**Interleukin-21 receptor (Il21r), Mus musculus**

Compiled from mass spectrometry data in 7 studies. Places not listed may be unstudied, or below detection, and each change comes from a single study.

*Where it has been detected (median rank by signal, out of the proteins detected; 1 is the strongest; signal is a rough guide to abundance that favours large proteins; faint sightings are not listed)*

Th17 cells — no. 1700 of 6000 (1 study)
activated B cells — no. 4500 of 7800 (2 studies, 4400 to 4500)
cytotoxic T cells — no. 4200 of 6600 (1 study)
Th2 cells — no. 5000 of 7200 (1 study)

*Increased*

TLR9 ligand added vs none, in Rock1 knockout B cells stimulated with anti-IgM and anti-CD40, in splenic CD23+ B cells from mice, purified and stimulated in vitro: 1.4-fold (n=4)
CD3/CD28 activation for 48 h vs non-stimulated, empty vector, in primary CD4+ T cells from mice transduced with an empty vector: 1.7-fold (n=4)
fluvastatin pre-treatment vs none, both LPS + IL-4 in cholesterol-free medium, in splenic B cells from adult C57BL/6J mice: 1.9-fold (n=4)

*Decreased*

activated vs naive, in primary B cells from mouse lymph nodes: 3.2-fold (n=3)